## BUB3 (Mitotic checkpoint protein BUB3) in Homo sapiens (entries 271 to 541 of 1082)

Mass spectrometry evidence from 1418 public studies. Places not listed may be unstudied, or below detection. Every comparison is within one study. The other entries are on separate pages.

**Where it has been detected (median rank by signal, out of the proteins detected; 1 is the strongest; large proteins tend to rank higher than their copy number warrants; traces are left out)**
• NCI-H1650 cells: #620 of 3300 (1 study)
• colorectal cancer organoids: #850 of 6200 (3 studies, 810 to 2500)
• brain endothelial cells: #1000 of 8500 (1 study)
• COR-L24 cells: #1000 of 8500 (1 study)
• U2OS cells: #750 of 4800 (20 studies, middle half 580 to 1100)
• SeAx cells: #640 of 3500 (1 study)
• SET-2 cells: #840 of 5900 (1 study)
• Ramos cells: #730 of 4500 (5 studies, 470 to 860)
• HK-2 cells: #740 of 4600 (2 studies, 570 to 920)
• lymphoblastoid cells: #660 of 3600 (2 studies, 650 to 660)
• C1R cells: #520 of 2200 (1 study)
• renal proximal tubular epithelial cells (Homo sapiens with BK polyomavirus): #950 of 7500 (1 study)
• Huh7 cells (Homo sapiens with Severe acute respiratory syndrome coronavirus 2): #840 of 5900 (2 studies, 800 to 890)
• PC-3 and PC-3M cells: #560 of 2600 (1 study)
• iPSC-derived cardiac cells: #910 of 6800 (1 study)
• HLE-B3 cells: #750 of 4600 (1 study)
• acute myeloid leukemia cells: #720 of 4300 (1 study)
• BT-474 cells: #850 of 5800 (4 studies, 360 to 2800)
• teratoma: #650 of 3400 (1 study)
• Calu-3 cells (Homo sapiens with Severe acute respiratory syndrome coronavirus 2): #960 of 7400 (4 studies, 660 to 1600)
• OVCAR-8 cells: #860 of 6000 (3 studies, 540 to 1200)
• pericytes: #900 of 6500 (1 study)
• DLD-1 cells: #690 of 3800 (9 studies, middle half 660 to 710)
• T24 cells: #740 of 4400 (4 studies, 430 to 1000)
• H1688 cells: #520 of 2200 (1 study)
• NCM460 cells: #410 of 1300 (1 study)
• U-87 MG cells: #970 of 7400 (3 studies, 710 to 1400)
• HepG2 cells: #860 of 5800 (21 studies, middle half 690 to 1200)
• MO3.13 cells: #490 of 1800 (4 studies, 380 to 1300)
• HBEC3-KT cells: #770 of 4600 (1 study)
• endothelial cells: #590 of 2700 (2 studies, 310 to 860)
• RERF-LC-KJ cells: #650 of 3300 (1 study)
• HD-MB03 cells: #750 of 4300 (2 studies, 550 to 950)
• SUM159PT cells: #850 of 5600 (6 studies, 350 to 3000)
• U937 cells: #840 of 5400 (6 studies, 680 to 1300)
• BEAS-2B cells: #580 of 2500 (3 studies, 370 to 720)
• MEG-01 cells: #980 of 7300 (2 studies, 570 to 1400)
• blastocyst: #880 of 5800 (1 study)
• PL-21 cells: #880 of 5700 (1 study)
• PNT1A cells: #840 of 5300 (1 study)
• BPH1 cells: #460 of 1600 (1 study)
• PC-3 cells: #890 of 5800 (10 studies, middle half 740 to 990)
• Kasumi-1 cells: #780 of 4500 (3 studies, 760 to 790)
• 2102Ep cells: #660 of 3200 (1 study)
• SK-OV-3 cells: #730 of 3900 (5 studies, 630 to 1400)
• HepAD38 cells: #780 of 4400 (1 study)
• NT2 cells: #920 of 6100 (2 studies, 810 to 1000)
• THP-1 macrophages: #820 of 4800 (8 studies, middle half 700 to 1100)
• tumor pericytes: #880 of 5600 (1 study)
• ACH-3P cells: #600 of 2600 (1 study)
• frontal lobe: #640 of 3000 (1 study)
• MM.1S cells: #890 of 5600 (8 studies, middle half 750 to 1000)
• gastric tumor tissue: #460 of 1500 (1 study)
• kidney organoids: #740 of 3800 (2 studies, 640 to 830)
• A549 cells (Homo sapiens with Influenza B virus): #870 of 5300 (1 study)
• MCF7 and T47D cells: #1000 of 7400 (1 study)
• OMM2.5 cells: #690 of 3400 (1 study)
• MDA-MB-468 cells: #900 of 5600 (5 studies, 490 to 2700)
• SK-N-SH cells (Homo sapiens with Severe acute respiratory syndrome coronavirus 2): #820 of 4600 (1 study)
• naive pluripotent stem cells: #790 of 4300 (1 study)
• BeWo b30 cells: #760 of 4000 (1 study)
• trophectoderm stem cells: #660 of 3000 (1 study)
• OVSAHO cells: #850 of 5000 (1 study)
• trophoblast stem cells: #870 of 5200 (2 studies, 660 to 1100)
• NLF cells: #720 of 3600 (1 study)
• HaCaT cells (Homo sapiens with Human alphaherpesvirus 1): #920 of 5800 (1 study)
• NCI-H1568 cells: #1000 of 7200 (1 study)
• kidney endothelial cells: #1100 of 8500 (1 study)
• SK-MEL-28 cells: #1000 of 7000 (2 studies, 830 to 1200)
• N/TERT keratinocytes: #840 of 4700 (1 study)
• valve interstitial cells: #1100 of 7600 (1 study)
• cortical organoids: #860 of 4800 (5 studies, 520 to 1300)
• stem cell-derived cerebral organoids: #920 of 5600 (1 study)
• RD cells (Homo sapiens with Enterovirus A71): #630 of 2600 (1 study)
• astrocytes (Homo sapiens with Severe acute respiratory syndrome coronavirus 2): #930 of 5600 (1 study)
• articular chondrocytes: #1100 of 7200 (1 study)
• BT40 cells: #850 of 4600 (1 study)
• lung endothelial cells: #1100 of 8500 (1 study)
• testis: #940 of 5700 (1 study)
• UMRC-2 cells: #610 of 2400 (1 study)
• A549 cells (Homo sapiens with Simian adenovirus Y25 with Severe acute respiratory syndrome coronavirus 2): #1000 of 6400 (1 study)
• brain microvascular endothelial cells: #870 of 4900 (5 studies, 670 to 1100)
• pluripotent stem cell-derived neurons: #800 of 4100 (1 study)
• CHME3 cells: #770 of 3800 (1 study)
• jejunal mucosa: #1000 of 6400 (1 study)
• melanoma: #1100 of 7300 (3 studies, 580 to 1300)
• RPTEC/TERT1 cells: #720 of 3300 (2 studies, 670 to 780)
• SUIT-2 cells: #600 of 2300 (2 studies, 570 to 630)
• SKOV3-IP1 cells: #1000 of 6300 (1 study)
• SQ20B cells: #720 of 3200 (1 study)
• ovarian tumor: #1100 of 7300 (3 studies, 750 to 1200)
• MCF-7 cells: #820 of 4200 (35 studies, middle half 660 to 1100)
• ovarian carcinoma: #840 of 4400 (1 study)
• fibroblasts (Homo sapiens with Human betaherpesvirus 5): #1000 of 6900 (1 study)
• neuroblastoma cells: #660 of 2700 (2 studies, 520 to 800)
• WaGa cells (Homo sapiens with Merkel cell polyomavirus): #820 of 4200 (1 study)
• patient-derived glioblastoma cells: #810 of 4100 (1 study)
• AGS cells: #930 of 5300 (3 studies, 700 to 960)
• Caki-1 cells: #670 of 2800 (2 studies, 480 to 870)
• U1 cells (Homo sapiens with Human immunodeficiency virus 1): #1000 of 6400 (1 study)
• H292 cells: #520 of 1700 (1 study)
• 2-cell embryo: #1000 of 6100 (1 study)
• H4 cells: #920 of 5100 (1 study)
• MUTZ-3 cells: #830 of 4200 (1 study)
• JSQ-3 cells: #740 of 3300 (1 study)
• endometrium: #820 of 4000 (1 study)
• Burkitt lymphoma tumor: #900 of 4900 (1 study)
• umbilical vein endothelial cells: #830 of 4100 (6 studies, 680 to 2000)
• WM-266-4 cells: #640 of 2500 (1 study)
• BT-549 cells: #1000 of 5900 (4 studies, 800 to 1600)
• epithelial cells: #700 of 2900 (1 study)
• Huh1 cells: #1000 of 5900 (2 studies, 560 to 1400)
• HSMM-C3 cells: #840 of 4100 (1 study)
• intrahepatic cholangiocarcinoma cell lines: #670 of 2700 (1 study)
• A-498 cells: #960 of 5300 (2 studies, 560 to 1400)
• T-ALL cells: #910 of 4800 (2 studies, 740 to 1100)
• K029A cells: #1100 of 6600 (1 study)
• midbrain organoids: #870 of 4400 (2 studies, 690 to 1000)
• AMO-1 cells: #820 of 3900 (2 studies, 610 to 1000)
• cardiac endothelial cells: #1200 of 8400 (1 study)
• PL45 cells: #660 of 2500 (1 study)
• CHP-212 cells: #580 of 1900 (1 study)
• T47D cells: #860 of 4300 (8 studies, middle half 690 to 1200)
• brainstem organoids: #720 of 3000 (1 study)
• NALM-6 cells: #1200 of 8100 (1 study)
• MKL-1 cells (Homo sapiens with Merkel cell polyomavirus): #830 of 3900 (1 study)
• H1975 cells: #730 of 3000 (1 study)
• brain organoids (Homo sapiens with Oropouche virus): #960 of 5200 (1 study)
• HPNE cells: #930 of 4900 (1 study)
• luminal progenitor cells: #1000 of 5800 (1 study)
• H4 neuroglioma cells: #780 of 3500 (1 study)
• pancreatic stellate cells: #870 of 4200 (1 study)
• aortic endothelial cells: #1100 of 6100 (2 studies, 1000 to 1100)
• SNU-387 cells: #1100 of 6300 (2 studies, 650 to 1500)
• fibroblasts (Homo sapiens with Murine respirovirus): #1200 of 7300 (1 study)
• umbilical cord blood: #630 of 2200 (1 study)
• ARPE-19 cells: #1100 of 6600 (2 studies, 960 to 1200)
• pancreatic neuroendocrine neoplasm: #1100 of 7000 (1 study)
• coronary artery endothelial cells: #840 of 3900 (4 studies, 410 to 960)
• TEX cells: #1100 of 6800 (1 study)
• Caco-2 cells: #910 of 4500 (7 studies, 460 to 1700)
• anterior lens capsule: #1000 of 5500 (1 study)
• embryo: #470 of 1200 (1 study)
• skin-derived mast cells: #870 of 4100 (1 study)
• Ishikawa cells: #1000 of 5400 (2 studies, 960 to 1000)
• LN-18 cells: #650 of 2300 (1 study)
• tonsil: #820 of 3600 (2 studies, 790 to 840)
• CHLA-266 cells: #710 of 2700 (1 study)
• neuroepithelial stem cells: #780 of 3200 (1 study)
• liver endothelial cells: #1300 of 8400 (1 study)
• AsPC-1 cells: #860 of 4000 (3 studies, 680 to 2100)
• iPSC-derived myoblasts: #1000 of 5700 (1 study)
• TT cells: #1200 of 8100 (1 study)
• HCC1937 cells: #880 of 4100 (1 study)
• bone marrow leukemic blasts: #640 of 2200 (1 study)
• hepatic progenitor cells: #800 of 3400 (1 study)
• Patu-T cells: #720 of 2800 (1 study)
• NIH:OVCAR-3 cells: #970 of 4900 (1 study)
• CD8+ T cell clones: #740 of 2800 (1 study)
• pericytes (Homo sapiens with Human immunodeficiency virus 1 with Severe acute respiratory syndrome coronavirus 2): #1100 of 6500 (1 study)
• urothelial tumor cells: #850 of 3700 (1 study)
• OE19 cells: #800 of 3200 (1 study)
• intermediate monocytes: #900 of 4100 (1 study)
• VL-17A cells: #1100 of 6100 (1 study)
• bone marrow mesenchymal progenitor cells: #820 of 3500 (1 study)
• UM-UC-3 cells: #900 of 4100 (2 studies, 650 to 1100)
• SK-N-SH cells: #810 of 3300 (1 study)
• colon organoids: #810 of 3300 (3 studies, 740 to 1200)
• olfactory neuroepithelial cells: #760 of 2900 (1 study)
• pancreatic duct-like organoids: #1000 of 5200 (2 studies, 970 to 1100)
• SiHa cells (Homo sapiens with Human papillomavirus type 16): #880 of 3900 (1 study)
• astrocytes: #890 of 4000 (3 studies, 480 to 930)
• HUVEC: #1100 of 6000 (7 studies, 880 to 1700)
• 92-1 cells: #770 of 2900 (1 study)
• low-grade serous ovarian cancer cells: #820 of 3400 (1 study)
• germinal vesicle oocytes: #1100 of 6000 (1 study)
• blood outgrowth endothelial cells: #1300 of 8300 (1 study)
• 22Rv1 cells: #1000 of 5100 (9 studies, middle half 660 to 1200)
• dental pulp stem cells: #940 of 4400 (1 study)
• 786-O cells: #660 of 2200 (1 study)
• small airway: #730 of 2600 (1 study)
• prostate cancer organoids: #1200 of 7100 (1 study)
• pericytes (Homo sapiens with Severe acute respiratory syndrome coronavirus 2): #1200 of 6500 (1 study)
• SK-N-SH cells (Homo sapiens with West Nile virus): #810 of 3200 (1 study)
• bone marrow mesenchymal stem cells: #910 of 4000 (3 studies, 290 to 1500)
• LNCaP-abl cells: #620 of 1900 (1 study)
• iPSC-derived midbrain dopaminergic neurons: #1200 of 6800 (2 studies, 880 to 1500)
• 3D bone model: #830 of 3300 (1 study)
• conventional CD4+ T cells: #780 of 3000 (1 study)
• MDA-MB-231 cells: #930 of 4100 (40 studies, middle half 730 to 1200)
• CD4+CCR6+ T cells: #1000 of 5000 (1 study)
• HGEK-16 gingival keratinocytes (Homo sapiens with Aggregatibacter aphrophilus with Aggregatibacter actinomycetemcomitans): #830 of 3300 (1 study)
• Huh7 cells (Homo sapiens with MERS coronavirus): #1200 of 6900 (1 study)
• Huh-7 Lunet cells: #750 of 2700 (1 study)
• RT-112 cells: #730 of 2600 (2 studies, 620 to 850)
• endometrial organoids: #470 of 1100 (1 study)
• SNU-423 cells: #1200 of 6600 (1 study)
• breast tumor: #940 of 4100 (7 studies, 640 to 1300)
• colorectal adenoma: #1100 of 5200 (2 studies, 1000 to 1100)
• iPSC-derived astrocytes (Homo sapiens with JC polyomavirus): #1300 of 7600 (1 study)
• ChiPS4 cells: #910 of 3900 (1 study)
• regulatory T cells: #820 of 3100 (1 study)
• LNCaP AI cells: #1200 of 6700 (1 study)
• MCF10A cells: #990 of 4500 (10 studies, middle half 840 to 1400)
• KGN cells: #940 of 4100 (3 studies, 710 to 1400)
• MKN cells: #700 of 2200 (1 study)
• NCI-H292 cells: #660 of 2000 (1 study)
• exocrine pancreas: #1100 of 5800 (2 studies, 1000 to 1200)
• CD8+ T cells: #720 of 2400 (4 studies, 380 to 750)
• HGEK-16 gingival keratinocytes: #820 of 3100 (1 study)
• jejunal enterocytes: #1200 of 6200 (1 study)
• iPSC-derived cortical neurons: #1100 of 5500 (2 studies, 650 to 1600)
• bone marrow: #920 of 3800 (2 studies, 780 to 1100)
• granulosa cells: #940 of 4000 (4 studies, 790 to 1500)
• ABC-1 cells: #860 of 3300 (1 study)
• RH36 cells: #980 of 4300 (1 study)
• CaOV3 cells: #1100 of 5000 (1 study)
• cultured adipocytes: #1200 of 6000 (1 study)
• urothelial tumoroids: #930 of 3800 (1 study)
• Expi293F cells: #880 of 3400 (1 study)
• SF188 cells: #790 of 2800 (1 study)
• SK-HEP-1 cells: #910 of 3600 (1 study)
• SK-N-SH cells (Homo sapiens with Japanese encephalitis virus): #850 of 3200 (1 study)
• skin fibroblasts: #980 of 4300 (8 studies, middle half 730 to 1300)
• mammary epithelial and breast cancer cell lines: #990 of 4300 (1 study)
• RPE1 cells: #830 of 3000 (5 studies, 590 to 1200)
• CD3+ T cells: #840 of 3100 (1 study)
• monocytes (Homo sapiens with Zika virus): #810 of 2800 (1 study)
• OV231 cells: #1300 of 7200 (1 study)
• Hs 578T cells: #1100 of 5600 (2 studies, 970 to 1300)
• Huh7 cells (Homo sapiens with SARS coronavirus): #1200 of 6500 (1 study)
• H226 cells: #860 of 3100 (1 study)
• Panc 10.05 cells: #1100 of 5500 (1 study)
• Huh7 xenograft tumor (Homo sapiens with Mus musculus): #1000 of 4400 (1 study)
• microglia: #1300 of 7200 (1 study)
• adipose-derived stem cells: #850 of 3100 (1 study)
• HPAF-II cells: #950 of 3800 (2 studies, 920 to 980)
• H1944 cells: #800 of 2700 (1 study)
• NB1 cells: #1400 of 8300 (2 studies, 890 to 1900)
• iPSC-derived neural cells: #1400 of 8300 (1 study)
• HGEK-16 gingival keratinocytes (Homo sapiens with Aggregatibacter actinomycetemcomitans): #900 of 3300 (1 study)
• differentiated SH-SY5Y cells: #570 of 1300 (1 study)
• gingival epithelial cells: #530 of 1100 (1 study)
• endothelial colony forming cells: #1400 of 8300 (1 study)
• maternal-fetal contact region: #540 of 1200 (1 study)
• GP2d cells: #1200 of 6200 (1 study)
• metastatic pancreatic ductal adenocarcinoma tumor: #1300 of 7000 (1 study)
• Hs 766T cells: #770 of 2400 (2 studies, 740 to 800)
• HCT-15 cells: #1200 of 5900 (2 studies, 380 to 2000)
• colorectal tumor: #1000 of 4000 (5 studies, 930 to 1500)
• Capan-2 cells: #780 of 2400 (3 studies, 750 to 910)
• iPSC-derived microglia: #1300 of 6500 (3 studies, 830 to 1800)
• iPSC-derived cardiomyocytes: #1100 of 4600 (8 studies, middle half 770 to 1300)
• SK-MEL-239 cells: #1100 of 4700 (1 study)
• kidney tubular epithelial cells: #1500 of 9200 (1 study)
• EBC-1 cells: #1100 of 5000 (2 studies, 850 to 1400)
• transplanted colon organoids: #1100 of 4700 (1 study)
• HFF-1 cells: #1100 of 4700 (4 studies, 960 to 1200)
• epidermis of skin equivalent: #970 of 3700 (1 study)
• pancreatic islets: #1100 of 4700 (3 studies, 1000 to 1600)
• NCI-H838 cells: #900 of 3100 (1 study)
• enteroids: #1300 of 6300 (1 study)
• thoracic aorta: #1300 of 6800 (1 study)
• keratinocytes: #1000 of 4100 (6 studies, 470 to 1800)
• skeletal muscle organoids: #490 of 920 (1 study)
• 1BR3-hTERT cells: #1400 of 7400 (1 study)
• amniotic fluid cells: #850 of 2700 (1 study)
• OCI-Ly1 cells: #1500 of 7900 (1 study)
• HGEK-16 gingival keratinocytes (Homo sapiens with Aggregatibacter aphrophilus): #950 of 3300 (1 study)
• bronchial epithelial cells: #1100 of 4600 (2 studies, 890 to 1300)
• monocyte-derived mature dendritic cells: #1000 of 3900 (1 study)